# ATP-dependent 6-phosphofructokinase, liver type (PFKL), Bos taurus [A1A4J1]

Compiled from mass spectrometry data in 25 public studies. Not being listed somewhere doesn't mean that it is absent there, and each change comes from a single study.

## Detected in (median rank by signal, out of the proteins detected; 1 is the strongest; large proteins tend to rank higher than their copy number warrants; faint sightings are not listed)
arcuate nucleus — no. 200 of 4300 (1 study)
cumulus cells — no. 220 of 2100 (1 study)
anterior pituitary — no. 300 of 3800 (1 study)
rumen epithelium — no. 300 of 3000 (1 study)
kidney — no. 470 of 5200 (1 study)
MDBK cells — no. 400 of 3100 (1 study)
MDBK cells (Bos taurus with Caprine alphaherpesvirus 1) — no. 410 of 3100 (1 study)
vitreous humor — no. 310 of 1200 (1 study)
corpus luteum — no. 420 of 1700 (1 study)
submandibular gland — no. 580 of 3100 (1 study)
endometrial epithelial cells — no. 500 of 1700 (1 study)
oocytes — no. 330 of 560 (1 study)
granulosa cells — no. 910 of 4100 (1 study)
blastocyst — no. 880 of 2200 (2 studies, 720 to 1000)
soft palate epithelial cells (Bos taurus with Foot-and-mouth disease virus) — no. 940 of 2400 (1 study)
milk somatic cells — no. 750 of 1500 (1 study)
testis — no. 1300 of 4400 (1 study)
cerebral cortex — no. 840 of 1200 (1 study)
sperm — no. 1300 of 2500 (1 study)
myoblasts — no. 2000 of 4800 (1 study)

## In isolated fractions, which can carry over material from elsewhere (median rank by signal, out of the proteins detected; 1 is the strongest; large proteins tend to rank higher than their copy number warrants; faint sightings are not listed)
vitreous humor, extracellular vesicles — no. 61 of 970 (1 study)
lens cortex, insoluble fraction — no. 71 of 1200 (1 study)
lens cortex, soluble fraction — no. 150 of 710 (1 study)
uterine fluid, extracellular vesicles — no. 340 of 2100 (1 study)
fetal bovine serum, small extracellular vesicles — no. 230 of 800 (1 study)
rod outer segments, membranes — no. 850 of 2900 (1 study)

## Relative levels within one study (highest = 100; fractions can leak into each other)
ovarian cortex decellularized extracellular matrix 100, oviduct decellularized extracellular matrix 90, endometrium decellularized extracellular matrix 57, ovarian medulla decellularized extracellular matrix 32

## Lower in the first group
corpus luteum of German Fleckvieh dairy cows; estrous cycle day 8-12 vs day 5-7: 2x (n=8)

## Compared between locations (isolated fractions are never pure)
insoluble fraction of lens cortex fiber cells from bovine lenses; outer cortex region 1 vs outer cortex region 2: 1.6x lower (n=4)
soluble fraction of lens cortex fiber cells from bovine lenses; outer cortex region 2 vs inner cortex: 1.5x lower (n=4)
Bos taurus decellularized extracellular matrix; ovarian cortex vs ovarian medulla: 3x higher (n=10)